**Saccharomyces cerevisiae CAB4 Phosphopantetheine adenylyltransferase**

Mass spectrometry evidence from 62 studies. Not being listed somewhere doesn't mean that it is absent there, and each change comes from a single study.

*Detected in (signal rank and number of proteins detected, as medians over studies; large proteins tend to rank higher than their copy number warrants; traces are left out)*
meiotic cells  #1200 of 2600 (1 study)
cultured cells  #1500 of 3500 (57 studies, middle half 1300 to 1800)
colonies  #1400 of 2500 (1 study)

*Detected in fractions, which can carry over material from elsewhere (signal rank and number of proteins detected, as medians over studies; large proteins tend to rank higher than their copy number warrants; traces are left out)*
cultured cells, soluble fraction  #800 of 2700 (1 study)

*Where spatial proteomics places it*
cytosol  yeast cells

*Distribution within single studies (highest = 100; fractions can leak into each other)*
fractions of cultured cells: cytosol 100, 6,000 g pellet 24, 12,000 g pellet 23, 3,000 g pellet 23, down to 78,000 g pellet 3

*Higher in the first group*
nitrogen limitation (C/N 30) vs carbon limitation, in Saccharomyces cerevisiae chemostat cultures at dilution rate 0.2 per hour: 1.6-fold (n=2)
nitrogen limitation (C/N 50) vs carbon limitation, in Saccharomyces cerevisiae chemostat cultures at dilution rate 0.2 per hour: 1.8-fold (n=2)
37 °C for 60 min vs 25 °C, Hsf1-depleted Msn2/4-deleted cells, in Saccharomyces cerevisiae cells: 3.2-fold (n=3)
desiccated and rehydrated soluble fraction vs total lysate, in clarified lysate of Saccharomyces cerevisiae BY4742 cells from log-phase culture: 2-fold (n=3)
37 °C vs 23 °C in wild type, in mitochondria isolated from Saccharomyces cerevisiae YPH499 cells: 1.9-fold (n=4)

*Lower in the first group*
oleate vs glucose as carbon source, in whole cells of Saccharomyces cerevisiae strain BY4741: 1.8-fold (n=4)

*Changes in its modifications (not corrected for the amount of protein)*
S259 phosphorylation (P53332): 8 days of starvation vs exponential growth, both untreated, in Saccharomyces cerevisiae cells grown in SD medium: quantified only in day 8 untreated (n=3)